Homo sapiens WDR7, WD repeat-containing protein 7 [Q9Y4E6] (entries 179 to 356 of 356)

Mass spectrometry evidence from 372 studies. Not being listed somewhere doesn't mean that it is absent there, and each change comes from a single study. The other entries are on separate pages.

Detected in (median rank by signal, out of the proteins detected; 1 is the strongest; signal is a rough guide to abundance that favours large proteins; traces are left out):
  pericytes (Homo sapiens with Severe acute respiratory syndrome coronavirus 2): rank 4100 of 6500 (1 study)
  pericytes (Homo sapiens with Human immunodeficiency virus 1 with Severe acute respiratory syndrome coronavirus 2): rank 4100 of 6500 (1 study)
  cervical squamous cell carcinoma cells: rank 4000 of 6300 (1 study)
  iPSC-derived cardiomyocytes: rank 4700 of 8600 (2 studies, 4000 to 5400)
  U1 cells (Homo sapiens with Human immunodeficiency virus 1): rank 4100 of 6400 (1 study)
  glioma stem cells: rank 4700 of 8500 (2 studies, 3900 to 5400)
  LGG275 astrocytoma cells: rank 3700 of 5300 (1 study)
  A549 cells (Homo sapiens with Influenza A virus): rank 4800 of 8800 (2 studies, 4200 to 5400)
  cultured cancer cells: rank 4700 of 8300 (1 study)
  A549 cells (Homo sapiens with Simian adenovirus Y25 with Severe acute respiratory syndrome coronavirus 2): rank 4100 of 6400 (1 study)
  umbilical vein endothelial cells: rank 4100 of 6500 (1 study)
  osteosarcoma cells: rank 4300 of 7100 (1 study)
  synovial fibroblasts: rank 4000 of 6000 (1 study)
  Flp-In T-REx 293 cells: rank 4700 of 8300 (1 study)
  adrenal gland: rank 4300 of 6900 (2 studies, 3600 to 4900)
  liver spheroids: rank 4000 of 5900 (1 study)
  HFFF-TERT fibroblasts (Homo sapiens with human cytomegalovirus): rank 4400 of 7300 (1 study)
  A549 cells: rank 4500 of 7700 (8 studies, middle half 4000 to 5300)
  pancreatic tumor: rank 4700 of 8200 (2 studies, 4600 to 4900)
  pericytes: rank 4200 of 6500 (1 study)
  RC-K8 cells: rank 4600 of 7800 (1 study)
  A673 cells: rank 4200 of 6300 (1 study)
  U2OS cells: rank 4700 of 8000 (5 studies, 2900 to 6700)
  BT-549 cells: rank 4500 of 7200 (2 studies, 3800 to 5100)
  neurons: rank 4000 of 5800 (1 study)
  kidney cortex: rank 4200 of 6200 (1 study)
  HAP1 cells: rank 4600 of 7600 (5 studies, 3400 to 6600)
  A375 cells: rank 4800 of 8100 (3 studies, 1100 to 5200)
  HMC3 cells: rank 4800 of 8200 (1 study)
  PC-3 cells: rank 4600 of 7500 (3 studies, 4200 to 5100)
  MCF7 and T47D cells: rank 4600 of 7400 (1 study)
  DU145 cells: rank 4200 of 6000 (1 study)
  skin organoid epidermis: rank 4500 of 7100 (1 study)
  lymphoma cell lines: rank 5200 of 9100 (1 study)
  LM2 cells: rank 4600 of 7100 (1 study)
  hESC-derived organoids: rank 4600 of 7200 (1 study)
  RCC4 cells: rank 4300 of 6300 (1 study)
  thoracic aorta: rank 4500 of 6800 (1 study)
  BT-474 cells: rank 4800 of 7700 (2 studies, 3100 to 6500)
  colon goblet cells: rank 4500 of 6800 (1 study)
  cerebral organoids: rank 4800 of 7500 (3 studies, 2600 to 4800)
  cholangiocytes: rank 4800 of 7500 (1 study)
  1BR3-hTERT cells: rank 4800 of 7400 (1 study)
  HaCaT cells (Homo sapiens with Human alphaherpesvirus 1): rank 4500 of 6600 (1 study)
  leukemic stem/progenitor cells: rank 4900 of 7800 (1 study)
  hTERT RPE-1 cells: rank 5000 of 7800 (2 studies, 4700 to 5200)
  HT-29 cells: rank 5500 of 9400 (2 studies, 4500 to 6400)
  GAMG cells: rank 4700 of 7000 (2 studies, 4500 to 5000)
  valve interstitial cells: rank 4900 of 7600 (1 study)
  Calu-3 cells (Homo sapiens with Severe acute respiratory syndrome coronavirus 2): rank 4900 of 7400 (2 studies, 4900 to 5000)
  iPSC-derived astrocytes (Homo sapiens with JC polyomavirus): rank 5000 of 7600 (1 study)
  colorectal tumor: rank 5700 of 10000 (1 study)
  Calu-3 cells: rank 5000 of 7400 (1 study)
  WM239A cells: rank 4900 of 7200 (1 study)
  LS1034 cells: rank 5200 of 7900 (1 study)
  T-ALL cells: rank 5100 of 7500 (1 study)
  H441 cells: rank 5100 of 7600 (1 study)
  articular chondrocytes: rank 5100 of 7200 (1 study)
  PANC-1 cells: rank 5500 of 8400 (1 study)
  293T cells: rank 5200 of 7600 (1 study)
  ovarian tumor: rank 5700 of 8900 (1 study)
  293T cells (Homo sapiens with Severe acute respiratory syndrome coronavirus 2): rank 5200 of 7600 (1 study)
  MEL202 R625G-DEG cells: rank 5400 of 7900 (1 study)
  mobilized peripheral blood CD34+ cells: rank 5600 of 8300 (1 study)
  blood outgrowth endothelial cells: rank 5700 of 8300 (1 study)
  kidney endothelial cells: rank 5800 of 8500 (1 study)
  SNU-C5 cells (Homo sapiens with Escherichia coli): rank 6000 of 9100 (1 study)
  T-REx-293 cells: rank 5900 of 8900 (1 study)
  cardiac endothelial cells: rank 5800 of 8400 (1 study)
  lung endothelial cells: rank 5800 of 8500 (1 study)
  PSN1 cells: rank 6000 of 8900 (1 study)
  liver endothelial cells: rank 5800 of 8400 (1 study)
  brain endothelial cells: rank 5900 of 8500 (1 study)
  aortic endothelial cells: rank 6000 of 8600 (1 study)
  MIA PaCa-2 cells: rank 6000 of 8600 (1 study)

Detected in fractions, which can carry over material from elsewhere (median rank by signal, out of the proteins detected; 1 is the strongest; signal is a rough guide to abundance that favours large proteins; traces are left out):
  angular gyrus, sarkosyl-insoluble fraction: rank 110 of 7500 (1 study)
  angular gyrus, Sarkosyl-soluble fraction: rank 260 of 4000 (1 study)
  cerebral cortex, synaptoneurosomes: rank 330 of 5400 (1 study)
  cerebral cortex, insoluble fraction: rank 190 of 1200 (1 study)
  spinal cord, synaptoneurosomes: rank 580 of 5500 (1 study)
  brain, sarkosyl-insoluble fraction: rank 470 of 2500 (1 study)
  middle frontal gyrus, membranes: rank 470 of 1700 (1 study)
  cerebral cortex, sarkosyl-insoluble fraction: rank 500 of 1800 (1 study)
  Jurkat cells, extracellular vesicles: rank 880 of 4600 (1 study)
  frontal cortex, sarkosyl-insoluble fraction: rank 630 of 2100 (1 study)
  fetal cortex cerebroids, insoluble extracellular matrix fraction: rank 690 of 2500 (1 study)
  retinal pigment epithelium, mitochondria-enriched fraction: rank 1100 of 4100 (1 study)
  cerebral cortex, microvessels: rank 1400 of 6100 (1 study)

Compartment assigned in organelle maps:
  cytosol: NCI-H2009 cells, NCI-H727 cells
  cytosol, including cytoskeleton: NCI-H322 cells
  ribosome and other large protein complexes: A549 cells

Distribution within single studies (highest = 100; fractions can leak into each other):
  TT cells 100, COR-L24 cells 39, KYSE-270 cells 6
  fractions of MDA-MB-231 cells: large extracellular vesicles 100, small extracellular vesicles 10, motile vesicles 5, blebbisomes 4

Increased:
  IKKα knockout vs wild type [human colorectal cancer patient-derived organoid cells]: 2.3-fold (n=3)
  cortical organoids (IDMA medium) vs undifferentiated iPSCs [10-week cortical organoids differentiated from human induced pluripotent stem cells vs human induced pluripotent stem cells (UCLiOO017-A-1 line)]: 6.9-fold (n=3)
  cortical organoids (BrainPhys medium) vs undifferentiated iPSCs [10-week cortical organoids differentiated from human induced pluripotent stem cells vs human induced pluripotent stem cells (UCLiOO017-A-1 line)]: 8.7-fold (n=3)
  14 days of differentiation (PBS) vs undifferentiated [human neural stem cells differentiated in culture for 14 days vs human neural stem cells in culture]: 2.3-fold (n=3)
  30 days of differentiation vs undifferentiated stem cells [human neocortex-derived neuroepithelial stem cell cultures]: 2.1-fold (n=3)
  60 days of differentiation vs undifferentiated stem cells [human neocortex-derived neuroepithelial stem cell cultures]: 2.7-fold (n=3)
  90 days of differentiation vs undifferentiated stem cells [human neocortex-derived neuroepithelial stem cell cultures]: 2.5-fold (n=3)
  120 days of differentiation vs undifferentiated stem cells [human neocortex-derived neuroepithelial stem cell cultures]: 1.8-fold (n=2)
  rosiglitazone vs solvent control [adipocytes differentiated in culture from stromal vascular fraction cells of human subcutaneous adipose tissue]: 1.6-fold (n=7)
  Ngn2-induced neurons (18 days) vs hiPSCs [human hiPSC-derived Ngn2-induced neurons vs human hiPSCs]: 8.6-fold (n=2)
  day 2 vs day 0 of neuronal differentiation [H9 human embryonic stem cells differentiating into induced neurons by NGN2 induction]: 1.4-fold (n=2)
  day 4 vs day 0 of neuronal differentiation [H9 human embryonic stem cells differentiating into induced neurons by NGN2 induction]: 1.4-fold (n=2)
  day 6 vs day 0 of neuronal differentiation [H9 human embryonic stem cells differentiating into induced neurons by NGN2 induction]: 1.5-fold (n=2)
  day 8 vs day 0 of neuronal differentiation [H9 human embryonic stem cells differentiating into induced neurons by NGN2 induction]: 1.6-fold (n=2); this study has 2 more such comparisons
  9 days of differentiation vs undifferentiated iPSCs [human iPSC-derived NGN2-induced glial-free excitatory neurons (igNeurons) differentiated from iPSCs]: 4.1-fold (n=3)
  day 15 vs day 9 of differentiation [human iPSC-derived NGN2-induced glial-free excitatory neurons (igNeurons) differentiated from iPSCs]: 1.7-fold (n=3)
  day 40 neurons vs undifferentiated iPSCs [human iPSC-derived NGN2-induced glial-free excitatory neurons (igNeurons) differentiated from iPSCs]: 10-fold (n=3)
  day 7 of neuronal induction vs undifferentiated iPSCs [human iPSC-derived cells carrying doxycycline-inducible NGN2, cultured feeder-free]: 4.8-fold (n=3)
  day 14 of neuronal induction vs undifferentiated iPSCs [human iPSC-derived cells carrying doxycycline-inducible NGN2, cultured feeder-free]: 6-fold (n=3)
  iPSC 201B7 vs parental dermal fibroblasts [human induced pluripotent stem cells 201B7 vs human dermal fibroblasts HDF1388 in culture]: 3.8-fold (n=3)
  day 7 of neuronal differentiation vs undifferentiated iPSCs [human KOLF2.1J iPSCs differentiated into neurons in culture]: 2.5-fold (n=5)
  day 10 of neuronal differentiation vs undifferentiated iPSCs [human KOLF2.1J iPSCs differentiated into neurons in culture]: 3-fold (n=5)
  day 14 of neuronal differentiation vs undifferentiated iPSCs [human KOLF2.1J iPSCs differentiated into neurons in culture]: 3.9-fold (n=5)
  day 21 of neuronal differentiation vs undifferentiated iPSCs [human KOLF2.1J iPSCs differentiated into neurons in culture]: 4.9-fold (n=5)
  day 28 of neuronal differentiation vs undifferentiated iPSCs [human KOLF2.1J iPSCs differentiated into neurons in culture]: 6.1-fold (n=5)
  day 5 vs day 3 of doxycycline-induced NGN3 differentiation [human NGN3-inducible iPSC-derived neurons (NGN3m line) differentiated in culture]: 1.7-fold (n=3)
  MYLIP knockdown vs non-targeting control [lysosomes isolated by Lyso-IP from human K562 CRISPRi cells (total lysosomal extract)]: 1.5-fold (n=3)
  LNCaP prostate cancer cells vs benign RWPE-1 cells, both in MEM [human LNCaP prostate cancer cells vs human RWPE-1 benign prostate epithelial cells]: 2.3-fold (n=3)
  day 15 of differentiation vs day 0, wild type [human LUHMES cells differentiated towards neurons in culture]: 5.2-fold (n=3)
  long-term estrogen-deprived (LTED) cells in their own estrogen-free medium vs parental cells in normal medium [human MCF7 breast cancer cells]: 1.5-fold (n=3)
  palbociclib (7 days) vs DMSO, in serum-containing medium [human MDA-MB-231 breast cancer cells]: 1.4-fold (n=2)
  CAF-induced MDSC vs immature dendritic cells [monocyte-derived myeloid cells from healthy human blood donors]: 1.7-fold (n=3)
  3 nM carfilzomib (16 h) vs DMSO [human OPM2 multiple myeloma cells]: 1.5-fold (n=3)
  PC3 prostate cancer cells vs benign RWPE-1 cells, both in MEM [human PC3 prostate cancer cells vs human RWPE-1 benign prostate epithelial cells]: 2-fold (n=3)
  day 3 vs day 0 of neuronal induction, 2D culture [human ReNcell neural stem cells differentiated into neurons]: 1.4-fold (n=2)
  day 8 vs day 0 of neuronal induction, 2D culture [human ReNcell neural stem cells differentiated into neurons]: 1.8-fold (n=2)
  day 18 vs day 0 of neuronal induction, 2D culture [human ReNcell neural stem cells differentiated into neurons]: 1.7-fold (n=2)
  day 3 vs day 0 of neuronal induction, 3D culture [human ReNcell neural stem cells differentiated into neurons]: 1.4-fold (n=2); this study has 2 more such comparisons
  MZ1-resistant vs parental [human SUM159 breast cancer cells]: 2.2-fold (n=4)
  Semliki Forest virus infection vs mock [human THP-1 cells]: quantified only in SFV infected (n=4)
  2% DMSO vs N2B27 medium without DMSO [human naive pluripotent stem cells differentiated in 2D culture toward trophectoderm]: 1.7-fold

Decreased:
  BRAF-inhibitor-resistant A375R vs parental A375, both DMSO-treated [BRAF-inhibitor-resistant human A375R melanoma cells selected with PLX4032 vs human A375 melanoma cells]: quantified only in A375 DMSO (n=4)
  c9+FTLD-TDP vs healthy control [brain tissue from human donors]: 1.5-fold (n=10)
  cerebral amyloid angiopathy vs non-demented controls (Braak 0-3) [frontal cortex tissue homogenates from human donors]: 1.5-fold (n=5)
  FLAG-UPF3A overexpression vs wild type [human HEK293 cells]: quantified only in wild type (n=4)
  hypoxia (1% O2, 1 week) vs normoxia (21% O2) [human HEK293 wild-type cells]: 1.6-fold (n=3)
  venetoclax-azacitidine resistant subline vs parental [human HL-60 acute myeloid leukemia cells]: 1.5-fold (n=4)
  DMAG-17 (3 days) vs untreated [proliferative early-passage human IMR90 lung fibroblasts]: 2.3-fold (n=3)
  day 7 of differentiation vs day 0 iPSCs [human Ff-I01 iPSCs differentiated into hepatocyte-like cells in 2D culture]: 1.5-fold (n=3)
  chronic BRAF-inhibitor resistant vs parental, both DMSO-treated [human K029A melanoma cells]: 1.6-fold (n=3)
  CTCF degradation by IAA (48 h) vs untreated [human SEM B-cell acute lymphoblastic leukemia cells carrying an auxin-inducible degron on CTCF]: 1.4-fold (n=3)
  500 nM decitabine vs untreated [human SKOV3-IP1 ovarian cancer cells]: quantified only in control (n=3)
  doxycycline-induced EWSR1-FLI1 knockdown vs untreated [human TC-32 Ewing sarcoma cells with doxycycline-inducible EWSR1-FLI1 shRNA]: 1.6-fold (n=3)

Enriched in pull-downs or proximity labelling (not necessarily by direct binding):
  Sid bait pull-down vs resin without bait, untreated cells [Sid-bait resin pull-downs from human cultured cells]: quantified only in untreated, Sid (n=3)
  Sid bait pull-down vs resin without bait, monensin-treated cells [Sid-bait resin pull-downs from human cultured cells]: quantified only in monensin, Sid (n=3)
  Kir2.1 Δ314-315 mutant BioID vs transmembrane control BioID [BirA*-FLAG bait BioID streptavidin pull-downs from human Flp-In T-REx 293 cells]: quantified only in Kir2.1 mutant (n=3)
  TurboID-TMEM192 vs cytosolic TurboID-NES, both after starvation and replenishment [streptavidin pull-downs of biotinylated proteins from human Flp-In T-REx 293 cells expressing TurboID fusions]: 20-fold (n=3)
  EV RNA-tagged pull-down vs control, 3 h co-incubation [RNA-binding protein pull-downs from human Jurkat T cells co-incubated with EVs from RBE cells]: 3.2-fold (n=3)
  EV RNA-tagged pull-down vs control, 5 h co-incubation [RNA-binding protein pull-downs from human Jurkat T cells co-incubated with EVs from RBE cells]: 5.9-fold (n=3)
  BirA-KINDLIN3 vs wild type, both with biotin [streptavidin pull-downs from human NB4 promyelocytic leukemia cells differentiated with ATRA for 7 days]: 4-fold (n=3)
  mouse anti-ITM2B pull-down vs mouse IgG control [anti-ITM2B immunoprecipitates from post-mortem human retina]: 10-fold (n=3, technical repeats)

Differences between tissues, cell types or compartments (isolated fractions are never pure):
  late vs early endosomes, infected without amphotericin B [Homo sapiens A549 cells]: 2.4-fold higher (n=3)
  density fraction 4 (endo-lysosomal-enriched EVs) vs fraction 1 (plasma membrane-enriched EVs) [extracellular vesicles isolated by density gradient from postmortem brain tissue of individuals with Alzheimer's disease]: 2.5-fold higher (n=8)
  density fraction 8 vs fraction 1 [extracellular vesicles isolated by density gradient from postmortem brain tissue of individuals with Alzheimer's disease]: 2.5-fold higher (n=5)
  isolated cerebral vessels vs bulk cortical tissue [cortical brain tissue of healthy adult humans]: 2.6-fold lower (n=4)
  100,000 g pellet vs 10,000 g pellet [extracellular vesicles from conditioned medium of human Jurkat cells]: 2-fold higher (n=3)
  nucleus vs cytosol [human neural stem cells]: 1.9-fold lower (n=4)
  islets vs exocrine tissue, non-pregnant [Homo sapiens]: 2.3-fold higher (n=6)
  white matter vs cortex in control brain [laser-microdissected formalin-fixed post-mortem human brain tissue]: 5.5-fold lower (n=3)

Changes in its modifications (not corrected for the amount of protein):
  K737 acetylation (Q9Y4E6): KANSL2 knockout vs wild type [human JJN3 multiple myeloma cells]: 1.5-fold lower (n=4)
  S1152 phosphorylation (Q9Y4E6): CRP-XL (10 µg/ml, 5 min) vs resting [washed blood platelets from healthy adult volunteers]: 3-fold higher (n=5)
  S1152 phosphorylation (Q9Y4E6): 10% serum (10 min) vs untreated [human HaCaT cells]: 14-fold lower (n=4)
  S1154 phosphorylation (Q9Y4E6): 10% serum (10 min) vs untreated [human cardiac myocytes (HCM) in culture]: 67-fold higher (n=4)
  S1154 phosphorylation (Q9Y4E6): Salmonella infection (30 min) vs uninfected [human HCT116 cells]: 1.9-fold higher (n=3)
  S1154 phosphorylation (Q9Y4E6): Salmonella infection (2 h) vs uninfected [human HCT116 cells]: 1.7-fold higher (n=3)
  S1154 phosphorylation (Q9Y4E6): 14H SGK inhibitor vs DMSO, both with IGF1 [human HEK293 cells]: 1.6-fold lower (n=3)
  S1154 phosphorylation (Q9Y4E6): DYRK1A(WT)-SFB overexpression vs parental [human RPE-1 retinal pigment epithelial cells]: 1.7-fold higher (n=4)
  S1154 phosphorylation (Q9Y4E6): kinase-dead DYRK1A(K188R)-SFB vs wild-type DYRK1A-SFB overexpression [human RPE-1 retinal pigment epithelial cells]: 1.4-fold lower (n=4)
  S1456 phosphorylation (Q9Y4E6): 10% serum (10 min) vs untreated [human cardiac myocytes (HCM) in culture]: 1.8-fold higher (n=4)
  S1459 phosphorylation (Q9Y4E6): 10% serum (10 min) vs untreated [human DLD-1 cells]: 4-fold lower (n=4)
  S636 phosphorylation (Q9Y4E6): 10% serum (10 min) vs untreated [human ML-1 cells]: 1.7-fold higher (n=4)
  S935 phosphorylation (Q9Y4E6): 30 min anti-IgM stimulation vs unstimulated, both with DMSO solvent [human BL-2 Burkitt lymphoma cells]: 1.3-fold lower (n=2)
  S935 phosphorylation (Q9Y4E6): CRP-XL (10 µg/ml, 5 min) vs resting [washed blood platelets from healthy adult volunteers]: 1.5-fold lower (n=5)
  T926 phosphorylation (Q9Y4E6): 10% serum (10 min) vs untreated [human cardiac myocytes (HCM) in culture]: 27-fold lower (n=4)
  T926 phosphorylation (Q9Y4E6): 10% serum (10 min) vs untreated [human HaCaT cells]: 12-fold lower (n=4)